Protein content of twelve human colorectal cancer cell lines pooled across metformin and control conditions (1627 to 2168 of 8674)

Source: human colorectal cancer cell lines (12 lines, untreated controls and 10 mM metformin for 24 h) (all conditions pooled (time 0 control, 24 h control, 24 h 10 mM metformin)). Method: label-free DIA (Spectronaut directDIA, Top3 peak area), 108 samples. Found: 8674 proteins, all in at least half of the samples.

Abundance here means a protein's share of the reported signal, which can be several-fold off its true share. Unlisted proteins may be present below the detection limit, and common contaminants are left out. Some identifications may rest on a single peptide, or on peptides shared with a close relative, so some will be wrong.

Symbol,Protein name,Amount (ppm)
SNRNP40,U5 small nuclear ribonucleoprotein 40 kDa protein,98
GET4,Golgi to ER traffic protein 4 homolog,98
RPL36AL,Ribosomal protein eL42-like,98
LRP2,Low-density lipoprotein receptor-related protein 2,98
TJP1,Tight junction protein 1,98
PPP6R3,Serine/threonine-protein phosphatase 6 regulatory subunit 3,98
HIBCH,"3-hydroxyisobutyryl-CoA hydrolase, mitochondrial",98
MAVS,Mitochondrial antiviral-signaling protein,98
TIPRL,TIP41-like protein,98
ATF1,Cyclic AMP-dependent transcription factor ATF-1,97
TM9SF2,Transmembrane 9 superfamily member 2,97
OAS3,2'-5'-oligoadenylate synthase 3,97
TMED5,Transmembrane emp24 domain-containing protein 5,97
ERAP1,Endoplasmic reticulum aminopeptidase 1,97
DR1,Protein Dr1,97
CSTF1,Cleavage stimulation factor subunit 1,97
ARL8B,ADP-ribosylation factor-like protein 8B,97
IMPA1,Inositol monophosphatase 1,97
KPNA1,Importin subunit alpha-5,97
HMGN2,Non-histone chromosomal protein HMG-17,97
REXO1,RNA exonuclease 1 homolog,97
GLG1,Golgi apparatus protein 1,97
XPNPEP1,Xaa-Pro aminopeptidase 1,97
FERMT1,Fermitin family homolog 1,97
BRI3BP,BRI3-binding protein,97
PPIF,"Peptidyl-prolyl cis-trans isomerase F, mitochondrial",97
MRPL47,Large ribosomal subunit protein uL29m,97
SURF4,Surfeit locus protein 4,97
DDX11L8,Putative ATP-dependent DNA helicase DDX11-like protein 8,96
RAB43,Ras-related protein Rab-43,96
SLC25A10,Mitochondrial dicarboxylate carrier,96
NTPCR,Cancer-related nucleoside-triphosphatase,96
SNX2,Sorting nexin-2,96
DCXR,L-xylulose reductase,96
GATAD2A,Transcriptional repressor p66-alpha,96
IGSF8,Immunoglobulin superfamily member 8,96
TSR1,Pre-rRNA-processing protein TSR1 homolog,96
ISOC1,Isochorismatase domain-containing protein 1,96
ME2,"NAD-dependent malic enzyme, mitochondrial",96
CDK5,Cyclin-dependent kinase 5,96
GPN1,GPN-loop GTPase 1,96
FKBP8,Peptidyl-prolyl cis-trans isomerase FKBP8,96
CD151,CD151 antigen,96
CIAO1,Probable cytosolic iron-sulfur protein assembly protein CIAO1,96
RPAP3,RNA polymerase II-associated protein 3,95
GNG12,Guanine nucleotide-binding protein G(I)/G(S)/G(O) subunit gamma-12,95
NCBP1,Nuclear cap-binding protein subunit 1,95
UBA6,Ubiquitin-like modifier-activating enzyme 6,95
SMS,Spermine synthase,95
PAPOLA,Poly(A) polymerase alpha,95
GNAS,Guanine nucleotide-binding protein G(s) subunit alpha isoforms short,95
SNX12,Sorting nexin-12,95
PBDC1,Protein PBDC1,95
SMARCC1,SWI/SNF complex subunit SMARCC1,95
CASP3,Caspase-3,95
TMED4,Transmembrane emp24 domain-containing protein 4,95
TMOD3,Tropomodulin-3,95
RAD21,Double-strand-break repair protein rad21 homolog,95
TMEM123,Porimin,95
LARP1,La-related protein 1,94
U2SURP,U2 snRNP-associated SURP motif-containing protein,94
M6PR,Cation-dependent mannose-6-phosphate receptor,94
SYK,Tyrosine-protein kinase SYK,94
NDRG1,Protein NDRG1,94
B2M,Beta-2-microglobulin,94
ACBD7,Acyl-CoA-binding domain-containing protein 7,94
RHOG,Rho-related GTP-binding protein RhoG,94
SRP54,Signal recognition particle subunit SRP54,94
DYNC1I2,Cytoplasmic dynein 1 intermediate chain 2,94
BYSL,Bystin,94
SNU13,NHP2-like protein 1,94
NUP155,Nuclear pore complex protein Nup155,94
SEC23B,Protein transport protein Sec23B,94
XPOT,Exportin-T,94
EML2,Echinoderm microtubule-associated protein-like 2,94
MYOF,Myoferlin,94
P4HA1,Prolyl 4-hydroxylase subunit alpha-1,94
THOP1,Thimet oligopeptidase,94
PCBP3,Poly(rC)-binding protein 3,94
QDPR,Dihydropteridine reductase,94
PTBP2,Polypyrimidine tract-binding protein 2,93
PAK1,Serine/threonine-protein kinase PAK 1,93
TMEM43,Transmembrane protein 43,93
GNB1,Guanine nucleotide-binding protein G(I)/G(S)/G(T) subunit beta-1,93
MKI67,Proliferation marker protein Ki-67,93
NCAPH,Condensin complex subunit 2,93
AHCYL1,S-adenosylhomocysteine hydrolase-like protein 1,93
RRP1,Ribosomal RNA processing protein 1 homolog A,93
GEMIN5,Gem-associated protein 5,93
MYO1B,Unconventional myosin-Ib,93
TMEM106B,Transmembrane protein 106B,93
ERGIC3,Endoplasmic reticulum-Golgi intermediate compartment protein 3,92
DERL1,Derlin-1,92
HAUS7,HAUS augmin-like complex subunit 7,92
SEC61A1,Protein transport protein Sec61 subunit alpha isoform 1,92
MRPL58,Large ribosomal subunit protein mL62,92
ACAA2,"3-ketoacyl-CoA thiolase, mitochondrial",92
MTPN,Myotrophin,92
ELAC2,Zinc phosphodiesterase ELAC protein 2,92
POLR2K,"DNA-directed RNA polymerases I, II, and III subunit RPABC4",92
GCLC,Glutamate--cysteine ligase catalytic subunit,92
FSCN1,Fascin,92
CPT1A,"Carnitine O-palmitoyltransferase 1, liver isoform",92
RPRD1B,Regulation of nuclear pre-mRNA domain-containing protein 1B,92
LSM14A,Protein LSM14 homolog A,92
ALDH1B1,"Aldehyde dehydrogenase X, mitochondrial",92
KAZN,Kazrin,92
VPS28,Vacuolar protein sorting-associated protein 28 homolog,92
SLC22A4,Solute carrier family 22 member 4,92
MRPL45,Large ribosomal subunit protein mL45,91
HAGH,"Hydroxyacylglutathione hydrolase, mitochondrial",91
SARG,Specifically androgen-regulated gene protein,91
TUBA8,Tubulin alpha-8 chain,91
TANC2,Protein TANC2,91
ADO,2-aminoethanethiol dioxygenase,91
PRPSAP2,Phosphoribosyl pyrophosphate synthase-associated protein 2,91
SCO1,"Protein SCO1 homolog, mitochondrial",91
ERLIN2,Erlin-2,91
RAD50,DNA repair protein RAD50,91
PLBD2,Putative phospholipase B-like 2,91
NAT10,RNA cytidine acetyltransferase,91
AGMAT,"Guanidino acid hydrolase, mitochondrial",91
CMAS,N-acylneuraminate cytidylyltransferase,91
IK,Protein Red,90
SLIRP,"SRA stem-loop-interacting RNA-binding protein, mitochondrial",90
PML,Protein PML,90
SNRPC,U1 small nuclear ribonucleoprotein C,90
PFN2,Profilin-2,90
FMNL1,Formin-like protein 1,90
CHCHD4,Mitochondrial intermembrane space import and assembly protein 40,90
POLDIP2,Polymerase delta-interacting protein 2,90
HLA-G,"HLA class I histocompatibility antigen, alpha chain G",90
SF3A2,Splicing factor 3A subunit 2,90
WIPF2,WAS/WASL-interacting protein family member 2,90
TMT1B,Thiol S-methyltransferase TMT1B,90
NPM3,Nucleoplasmin-3,90
POLR2H,"DNA-directed RNA polymerases I, II, and III subunit RPABC3",90
HPCAL1,Hippocalcin-like protein 1,90
ROCK2,Rho-associated protein kinase 2,90
CDC73,Parafibromin,90
MBOAT7,Membrane-bound acylglycerophosphatidylinositol O-acyltransferase MBOAT7,90
FLII,Protein flightless-1 homolog,89
NUP85,Nuclear pore complex protein Nup85,89
CNN3,Calponin-3,89
MRPL22,Large ribosomal subunit protein uL22m,89
OCLN,Occludin,89
HCFC1,Host cell factor 1,89
NUP35,Nucleoporin NUP35,89
ILKAP,Integrin-linked kinase-associated serine/threonine phosphatase 2C,89
CUL3,Cullin-3,89
SDHB,"Succinate dehydrogenase [ubiquinone] iron-sulfur subunit, mitochondrial",89
MCU,"Calcium uniporter protein, mitochondrial",89
OAS2,2'-5'-oligoadenylate synthase 2,89
SH3GL1,Endophilin-A2,89
ERLIN1,Erlin-1,89
TNKS1BP1,182 kDa tankyrase-1-binding protein,89
NFS1,Cysteine desulfurase,89
AP1M1,AP-1 complex subunit mu-1,89
PPIH,Peptidyl-prolyl cis-trans isomerase H,89
EPHA2,Ephrin type-A receptor 2,89
PIP4K2C,Phosphatidylinositol 5-phosphate 4-kinase type-2 gamma,89
CD55,Complement decay-accelerating factor,88
NCBP2,Nuclear cap-binding protein subunit 2,88
PLEKHM2,Pleckstrin homology domain-containing family M member 2,88
AKR1A1,Aldo-keto reductase family 1 member A1,88
IDH3A,"Isocitrate dehydrogenase [NAD] subunit alpha, mitochondrial",88
WDR5,WD repeat-containing protein 5,88
TRMT10C,tRNA methyltransferase 10 homolog C,88
ZFYVE19,Abscission/NoCut checkpoint regulator,88
ASL,Argininosuccinate lyase,88
SDCBP,Syntenin-1,88
HEXB,Beta-hexosaminidase subunit beta,88
CSRP1,Cysteine and glycine-rich protein 1,88
ABCF1,ATP-binding cassette sub-family F member 1,88
WDR82,WD repeat-containing protein 82,88
CPSF1,Cleavage and polyadenylation specificity factor subunit 1,88
PSMD4,26S proteasome non-ATPase regulatory subunit 4,88
NUTF2,Nuclear transport factor 2,88
CTTNBP2,Cortactin-binding protein 2,87
RPS6KA4,Ribosomal protein S6 kinase alpha-4,87
NENF,Neudesin,87
EXOSC1,Exosome complex component CSL4,87
RBM15,RNA-binding protein 15,87
MRPS18A,Large ribosomal subunit protein mL66,87
LIN7C,Protein lin-7 homolog C,87
PITPNB,Phosphatidylinositol transfer protein beta isoform,87
RAB3GAP2,Rab3 GTPase-activating protein non-catalytic subunit,87
UQCR10,Cytochrome b-c1 complex subunit 9,87
PTPN11,Tyrosine-protein phosphatase non-receptor type 11,87
TPMT,Thiopurine S-methyltransferase,87
UBA3,NEDD8-activating enzyme E1 catalytic subunit,87
SKA3,Spindle and kinetochore-associated protein 3,87
ACOT13,Acyl-coenzyme A thioesterase 13,87
OSGEP,tRNA N6-adenosine threonylcarbamoyltransferase,87
SNX9,Sorting nexin-9,87
FAF1,FAS-associated factor 1,87
AP1M2,AP-1 complex subunit mu-2,86
SRC,Proto-oncogene tyrosine-protein kinase Src,86
TBL3,Transducin beta-like protein 3,86
ELF3,ETS-related transcription factor Elf-3,86
GATAD2B,Transcriptional repressor p66-beta,86
CIRBP,Cold-inducible RNA-binding protein,86
FAHD2A,"Oxaloacetate tautomerase FAHD2A, mitochondrial",86
ASAH1,Acid ceramidase,86
DPM3,Dolichol-phosphate mannosyltransferase subunit 3,86
UBL5,Ubiquitin-like protein 5,86
PSMB8,Proteasome subunit beta type-8,86
TRIM29,Tripartite motif-containing protein 29,86
ARL6IP1,ADP-ribosylation factor-like protein 6-interacting protein 1,86
WDR74,WD repeat-containing protein 74,86
POLR2B,DNA-directed RNA polymerase II subunit RPB2,86
CUL4B,Cullin-4B,86
YLPM1,YLP motif-containing protein 1,86
PPP4C,Serine/threonine-protein phosphatase 4 catalytic subunit,86
RRP12,RRP12-like protein,86
TMEM167A,Protein kish-A,85
CHMP1B,Charged multivesicular body protein 1b,85
RRP15,RRP15-like protein,85
RBM4,RNA-binding protein 4,85
FIS1,Mitochondrial fission 1 protein,85
TPX2,Targeting protein for Xklp2,85
C11orf98,Uncharacterized protein C11orf98,85
SAMM50,Sorting and assembly machinery component 50 homolog,85
RTN3,Reticulon-3,85
FDX1,"Adrenodoxin, mitochondrial",85
SLK,STE20-like serine/threonine-protein kinase,85
NES,Nestin,85
COMT,Catechol O-methyltransferase,84
DCTN1,Dynactin subunit 1,84
NOP56,Nucleolar protein 56,84
HPRT1,Hypoxanthine-guanine phosphoribosyltransferase,84
TMX2,Thioredoxin-related transmembrane protein 2,84
ZC3H13,Zinc finger CCCH domain-containing protein 13,84
CSNK1A1,Casein kinase I isoform alpha,84
ABHD10,"Palmitoyl-protein thioesterase ABHD10, mitochondrial",84
AIFM2,Ferroptosis suppressor protein 1,84
MRPL34,Large ribosomal subunit protein bL34m,84
LARP4,La-related protein 4,84
NUP214,Nuclear pore complex protein Nup214,84
COPS4,COP9 signalosome complex subunit 4,84
STUB1,E3 ubiquitin-protein ligase CHIP,84
GNL1,Guanine nucleotide-binding protein-like 1,84
OCIAD2,OCIA domain-containing protein 2,84
SMU1,WD40 repeat-containing protein SMU1,84
FUCA1,Tissue alpha-L-fucosidase,83
TIMM50,Mitochondrial import inner membrane translocase subunit TIM50,83
RSU1,Ras suppressor protein 1,83
VSNL1,Visinin-like protein 1,83
METAP2,Methionine aminopeptidase 2,83
STRBP,Spermatid perinuclear RNA-binding protein,83
UBE2E1,Ubiquitin-conjugating enzyme E2 E1,83
TBC1D15,TBC1 domain family member 15,83
SCRIB,Protein scribble homolog,83
OGA,Protein O-GlcNAcase,83
UGT1A8,UDP-glucuronosyltransferase 1A8,83
EFHD2,EF-hand domain-containing protein D2,83
C3,Complement C3,82
DTYMK,Thymidylate kinase,82
TMEM70,"Transmembrane protein 70, mitochondrial",82
RMDN3,Regulator of microtubule dynamics protein 3,82
DDI2,Protein DDI1 homolog 2,82
NCAPG,Condensin complex subunit 3,82
SNX1,Sorting nexin-1,82
NOXO1,NADPH oxidase organizer 1,82
NUP88,Nuclear pore complex protein Nup88,82
LANCL1,Glutathione S-transferase LANCL1,82
BZW1,eIF5-mimic protein 2,82
EMC6,ER membrane protein complex subunit 6,81
EDC4,Enhancer of mRNA-decapping protein 4,81
BDH1,"D-beta-hydroxybutyrate dehydrogenase, mitochondrial",81
CTSS,Cathepsin S,81
PPIG,Peptidyl-prolyl cis-trans isomerase G,81
AP2A2,AP-2 complex subunit alpha-2,81
PFDN2,Prefoldin subunit 2,81
PTX3,Pentraxin-related protein PTX3,81
THTPA,Thiamine-triphosphatase,81
HEXA,Beta-hexosaminidase subunit alpha,81
HSDL2,Hydroxysteroid dehydrogenase-like protein 2,81
BPNT1,"3'(2'),5'-bisphosphate nucleotidase 1",81
PSIP1,PC4 and SFRS1-interacting protein,81
SDF4,45 kDa calcium-binding protein,81
SETX,Probable helicase senataxin,81
SHMT1,"Serine hydroxymethyltransferase, cytosolic",81
CAB39,Calcium-binding protein 39,81
MRPS16,Small ribosomal subunit protein bS16m,81
PURB,Transcriptional regulator protein Pur-beta,81
IRF3,Interferon regulatory factor 3,81
NLRP5,"NACHT, LRR and PYD domains-containing protein 5",81
SAMHD1,Deoxynucleoside triphosphate triphosphohydrolase SAMHD1,81
POLR1C,DNA-directed RNA polymerases I and III subunit RPAC1,80
LSM14B,Protein LSM14 homolog B,80
ZMYM3,Zinc finger MYM-type protein 3,80
SLC16A3,Monocarboxylate transporter 4,80
UNG,Uracil-DNA glycosylase,80
YARS2,"Tyrosine--tRNA ligase, mitochondrial",80
PALB2,Partner and localizer of BRCA2,80
RAB6A,Ras-related protein Rab-6A,80
TTN,Titin,80
TWF2,Twinfilin-2,80
SHTN1,Shootin-1,80
LSM2,U6 snRNA-associated Sm-like protein LSm2,80
ACSL1,Long-chain-fatty-acid--CoA ligase 1,80
ACOT9,"Acyl-coenzyme A thioesterase 9, mitochondrial",80
LRBA,Lipopolysaccharide-responsive and beige-like anchor protein,80
GMPPA,Mannose-1-phosphate guanylyltransferase regulatory subunit alpha,80
PPP3CA,Protein phosphatase 3 catalytic subunit alpha,80
STAT1,Signal transducer and activator of transcription 1-alpha/beta,80
SUPV3L1,"ATP-dependent RNA helicase SUPV3L1, mitochondrial",80
BCAT2,"Branched-chain-amino-acid aminotransferase, mitochondrial",80
PYGL,"Glycogen phosphorylase, liver form",79
AFG3L2,Mitochondrial inner membrane m-AAA protease component AFG3L2,79
FAF2,FAS-associated factor 2,79
COX8A,"Cytochrome c oxidase subunit 8A, mitochondrial",79
MRPS7,Small ribosomal subunit protein uS7m,79
FAM50A,Protein FAM50A,79
CYB5B,Cytochrome b5 type B,79
ADSL,Adenylosuccinate lyase,79
NDUFAF3,NADH dehydrogenase [ubiquinone] 1 alpha subcomplex assembly factor 3,79
ACD,Adrenocortical dysplasia protein homolog,79
POLR1G,DNA-directed RNA polymerase I subunit RPA34,79
ARFIP1,Arfaptin-1,79
MITF,Microphthalmia-associated transcription factor,79
PELP1,"Proline-, glutamic acid- and leucine-rich protein 1",79
RAB34,Ras-related protein Rab-34,79
UTP4,U3 small nucleolar RNA-associated protein 4 homolog,79
EPHB3,Ephrin type-B receptor 3,79
PRPF38A,Pre-mRNA-splicing factor 38A,78
NUP160,Nuclear pore complex protein Nup160,78
DRG1,Developmentally-regulated GTP-binding protein 1,78
ITGB4,Integrin beta-4,78
TRIP13,Pachytene checkpoint protein 2 homolog,78
MPST,3-mercaptopyruvate sulfurtransferase,78
MRPL39,Large ribosomal subunit protein mL39,78
LAMTOR1,Ragulator complex protein LAMTOR1,78
SMTN,Smoothelin,78
TNS1,Tensin-1,78
TFAP2C,Transcription factor AP-2 gamma,78
NUDT4,Diphosphoinositol polyphosphate phosphohydrolase 2,78
GRWD1,Glutamate-rich WD repeat-containing protein 1,78
PPM1B,Protein phosphatase 1B,78
NUP107,Nuclear pore complex protein Nup107,78
ACADM,"Medium-chain specific acyl-CoA dehydrogenase, mitochondrial",77
DYM,Dymeclin,77
KTN1,Kinectin,77
FAH,Fumarylacetoacetase,77
GGH,Gamma-glutamyl hydrolase,77
GDPD3,Lysophospholipase D GDPD3,77
CPSF2,Cleavage and polyadenylation specificity factor subunit 2,77
HTATSF1,17S U2 SnRNP complex component HTATSF1,77
CBX1,Chromobox protein homolog 1,77
EIF2B5,Translation initiation factor eIF2B subunit epsilon,77
H1-2,Histone H1.2,77
DBI,Acyl-CoA-binding protein,77
UBR4,E3 ubiquitin-protein ligase UBR4,76
EIF2B4,Translation initiation factor eIF2B subunit delta,76
STIM1,Stromal interaction molecule 1,76
MT-ND4,NADH-ubiquinone oxidoreductase chain 4,76
TRIP6,Thyroid receptor-interacting protein 6,76
DTD1,D-aminoacyl-tRNA deacylase 1,76
RUFY1,RUN and FYVE domain-containing protein 1,76
XRCC1,DNA repair protein XRCC1,76
UCHL3,Ubiquitin carboxyl-terminal hydrolase isozyme L3,76
CEPT1,Choline/ethanolaminephosphotransferase 1,76
MRE11,Double-strand break repair protein MRE11,76
SEMA4C,Semaphorin-4C,76
ISG15,Ubiquitin-like protein ISG15,76
PODXL,Podocalyxin,76
NDUFB5,"NADH dehydrogenase [ubiquinone] 1 beta subcomplex subunit 5, mitochondrial",76
DYNLRB1,Dynein light chain roadblock-type 1,76
HDHD3,Haloacid dehalogenase-like hydrolase domain-containing protein 3,76
CPSF3,Cleavage and polyadenylation specificity factor subunit 3,76
CHORDC1,Cysteine and histidine-rich domain-containing protein 1,76
CDK5RAP3,CDK5 regulatory subunit-associated protein 3,76
AQR,RNA helicase aquarius,76
MAP1LC3B2/MAP1LC3B,Microtubule-associated protein 1 light chain 3 beta 2,75
EFHC1,EF-hand domain-containing protein 1,75
SCAMP4,Secretory carrier-associated membrane protein 4,75
TBL1XR1,F-box-like/WD repeat-containing protein TBL1XR1,75
PFKFB4,"6-phosphofructo-2-kinase/fructose-2,6-bisphosphatase 4",75
CDK2,Cyclin-dependent kinase 2,75
DOP1A,Protein DOP1A,75
EXOSC3,Exosome complex component RRP40,75
CYSTM1,Cysteine-rich and transmembrane domain-containing protein 1,75
FAM98A,Protein FAM98A,75
UROD,Uroporphyrinogen decarboxylase,75
NDUFAF4,NADH dehydrogenase [ubiquinone] 1 alpha subcomplex assembly factor 4,75
BAIAP2L1,BAR/IMD domain-containing adapter protein 2-like 1,75
CD59,CD59 glycoprotein,75
ABCB1,ATP-dependent translocase ABCB1,75
POLR2C,DNA-directed RNA polymerase II subunit RPB3,75
DDX39A,ATP-dependent RNA helicase DDX39A,75
NMI,N-myc-interactor,75
IGF2R,Cation-independent mannose-6-phosphate receptor,75
CPSF4,Cleavage and polyadenylation specificity factor subunit 4,75
MRPL21,Large ribosomal subunit protein bL21m,75
SPTLC1,Serine palmitoyltransferase 1,75
MAPK3,Mitogen-activated protein kinase 3,75
DENND11,DENN domain-containing protein 11,75
RAB3GAP1,Rab3 GTPase-activating protein catalytic subunit,75
CC2D1A,Coiled-coil and C2 domain-containing protein 1A,74
IPO9,Importin-9,74
HK2,Hexokinase-2,74
HEXIM1,Protein HEXIM1,74
ZRANB2,Zinc finger Ran-binding domain-containing protein 2,74
FLOT1,Flotillin-1,74
SRPK1,SRSF protein kinase 1,74
PPWD1,Peptidylprolyl isomerase domain and WD repeat-containing protein 1,74
MRGBP,MRG/MORF4L-binding protein,74
SNX6,Sorting nexin-6,74
ASF1B,Histone chaperone ASF1B,74
LACTB2,Endoribonuclease LACTB2,74
EIF4E,Eukaryotic translation initiation factor 4E,74
OSTF1,Osteoclast-stimulating factor 1,74
EPS15L1,Epidermal growth factor receptor substrate 15-like 1,74
DHRS7,Dehydrogenase/reductase SDR family member 7,74
SSR3,Translocon-associated protein subunit gamma,74
KIF2A,Kinesin-like protein KIF2A,73
ACAA1,"3-ketoacyl-CoA thiolase, peroxisomal",73
GNAI2,Guanine nucleotide-binding protein G(i) subunit alpha-2,73
ACSL5,Long-chain-fatty-acid--CoA ligase 5,73
METTL21A,Protein N-lysine methyltransferase METTL21A,73
OGFR,Opioid growth factor receptor,73
ARL8A,ADP-ribosylation factor-like protein 8A,73
NDUFB8,"NADH dehydrogenase [ubiquinone] 1 beta subcomplex subunit 8, mitochondrial",73
PYCR2,Pyrroline-5-carboxylate reductase 2,73
ITGA2,Integrin alpha-2,73
ATP2A1,Sarcoplasmic/endoplasmic reticulum calcium ATPase 1,73
PRKAG1,5'-AMP-activated protein kinase subunit gamma-1,73
NHLRC2,NHL repeat-containing protein 2,73
TIAL1,Nucleolysin TIAR,73
PDLIM7,PDZ and LIM domain protein 7,73
DLG1,Disks large homolog 1,73
LANCL2,LanC-like protein 2,73
TRNT1,"CCA tRNA nucleotidyltransferase 1, mitochondrial",73
PSMB5,Proteasome subunit beta type-5,73
EGFR,Epidermal growth factor receptor,73
WDR12,Ribosome biogenesis protein WDR12,73
PPP1CC,Serine/threonine-protein phosphatase PP1-gamma catalytic subunit,73
BUD23,18S rRNA (guanine-N(7))-methyltransferase,73
NOL7,U3 small nucleolar RNA-associated protein NOL7,73
MRPL18,Large ribosomal subunit protein uL18m,73
IDH3B,"Isocitrate dehydrogenase [NAD] subunit beta, mitochondrial",73
SULT2B1,Sulfotransferase 2B1,73
CUL1,Cullin-1,72
NAA50,N-alpha-acetyltransferase 50,72
DGKQ,Diacylglycerol kinase theta,72
PUS7,Pseudouridylate synthase 7 homolog,72
RRAS,Ras-related protein R-Ras,72
RPS6KA3,Ribosomal protein S6 kinase alpha-3,72
STK39,STE20/SPS1-related proline-alanine-rich protein kinase,72
LBR,Delta(14)-sterol reductase LBR,72
KDM1A,Lysine-specific histone demethylase 1A,72
PDHX,"Pyruvate dehydrogenase protein X component, mitochondrial",72
ABCF3,ATP-binding cassette sub-family F member 3,72
ZC3H14,Zinc finger CCCH domain-containing protein 14,72
STK26,Serine/threonine-protein kinase 26,72
ACSL3,Fatty acid CoA ligase Acsl3,72
CHMP2B,Charged multivesicular body protein 2b,72
MRPL23,Large ribosomal subunit protein uL23m,72
SRP72,Signal recognition particle subunit SRP72,72
MTAP,S-methyl-5'-thioadenosine phosphorylase,72
ESYT2,Extended synaptotagmin-2,72
CCDC47,PAT complex subunit CCDC47,72
SNX5,Sorting nexin-5,72
ABCA12,Glucosylceramide transporter ABCA12,72
NUFIP2,FMR1-interacting protein NUFIP2,72
PLXNB2,Plexin-B2,72
NDUFS8,"NADH dehydrogenase [ubiquinone] iron-sulfur protein 8, mitochondrial",72
ARFGAP2,ADP-ribosylation factor GTPase-activating protein 2,72
VASP,Vasodilator-stimulated phosphoprotein,72
CSTF3,Cleavage stimulation factor subunit 3,72
SLC16A1,Monocarboxylate transporter 1,72
DDX56,Probable ATP-dependent RNA helicase DDX56,72
DRAP1,Dr1-associated corepressor,71
POLDIP3,Polymerase delta-interacting protein 3,71
IL18,Interleukin-18,71
DNASE2,Deoxyribonuclease-2-alpha,71
GPX4,Phospholipid hydroperoxide glutathione peroxidase GPX4,71
ARHGAP18,Rho GTPase-activating protein 18,71
POLR2L,"DNA-directed RNA polymerases I, II, and III subunit RPABC5",71
HSD17B12,Very-long-chain 3-oxoacyl-CoA reductase,71
MRPS2,Small ribosomal subunit protein uS2m,71
NOL11,Nucleolar protein 11,71
GATD3,"Glutamine amidotransferase-like class 1 domain-containing protein 3, mitochondrial",71
SUPT5H,Transcription elongation factor SPT5,71
RBM47,RNA-binding protein 47,71
NELFCD,Negative elongation factor C/D,71
PRPF31,U4/U6 small nuclear ribonucleoprotein Prp31,71
TRAPPC3,Trafficking protein particle complex subunit 3,71
PPP1R8,Nuclear inhibitor of protein phosphatase 1,71
SMARCA5,SWI/SNF-related matrix-associated actin-dependent regulator of chromatin subfamily A member 5,71
VPS4B,Vacuolar protein sorting-associated protein 4B,71
NUBP2,Cytosolic Fe-S cluster assembly factor NUBP2,71
GSDMD,Gasdermin-D,71
RAB13,Ras-related protein Rab-13,71
CDC123,Translation initiation factor eIF2 assembly protein,71
TOMM34,Mitochondrial import receptor subunit TOM34,70
GPHN,Gephyrin,70
PLCB3,"1-phosphatidylinositol 4,5-bisphosphate phosphodiesterase beta-3",70
CTR9,RNA polymerase-associated protein CTR9 homolog,70
SUMF2,Inactive C-alpha-formylglycine-generating enzyme 2,70
PUDP,Pseudouridine-5'-phosphatase,70
KIF11,Kinesin-like protein KIF11,70
ALDH6A1,"Methylmalonate-semialdehyde/malonate-semialdehyde dehydrogenase [acylating], mitochondrial",70
OCIAD1,OCIA domain-containing protein 1,70
PACSIN2,Protein kinase C and casein kinase substrate in neurons protein 2,70
MAGT1,Dolichyl-diphosphooligosaccharide--protein glycosyltransferase subunit MAGT1,70
DNAAF5,Dynein axonemal assembly factor 5,70
SCARB1,Scavenger receptor class B member 1,70
TRMT1L,tRNA (guanine(27)-N(2))-dimethyltransferase,70
THOC1,THO complex subunit 1,70
UFC1,Ubiquitin-fold modifier-conjugating enzyme 1,70
NCAPD2,Condensin complex subunit 1,70
MOXD1,DBH-like monooxygenase protein 1,70
IMP3,U3 small nucleolar ribonucleoprotein protein IMP3,70
DNAJC9,DnaJ homolog subfamily C member 9,70
SEPHS1,"Selenide, water dikinase 1",70
PLPP2,Phospholipid phosphatase 2,70
NUDT6,Nucleoside diphosphate-linked moiety X motif 6,69
RPA2,Replication protein A 32 kDa subunit,69
MT-ATP6,ATP synthase F(0) complex subunit a,69
AKAP11,A-kinase anchor protein 11,69
EIF2B2,Translation initiation factor eIF2B subunit beta,69
MRPS35,Small ribosomal subunit protein mS35,69
TXNRD2,"Thioredoxin reductase 2, mitochondrial",69
EVL,Ena/VASP-like protein,69
NME2P1,Putative nucleoside diphosphate kinase,69
FTSJ3,pre-rRNA 2'-O-ribose RNA methyltransferase FTSJ3,69
RAP2B,Ras-related protein Rap-2b,69
NFU1,"NFU1 iron-sulfur cluster scaffold homolog, mitochondrial",69
NCK1,SH2/SH3 adapter protein NCK1,69
DNAJA4,DnaJ homolog subfamily A member 4,69
ALDH1A2,Retinal dehydrogenase 2,69
PTGR2,Prostaglandin reductase 2,69
NUP50,Nuclear pore complex protein Nup50,69
TOP2B,DNA topoisomerase 2-beta,69
HIBADH,"3-hydroxyisobutyrate dehydrogenase, mitochondrial",69
SNX27,Sorting nexin-27,69
USP39,Ubiquitin carboxyl-terminal hydrolase 39,69
NMES1,Normal mucosa of esophagus-specific gene 1 protein,69
PRDM2,PR domain zinc finger protein 2,69
C11orf68,UPF0696 protein C11orf68,69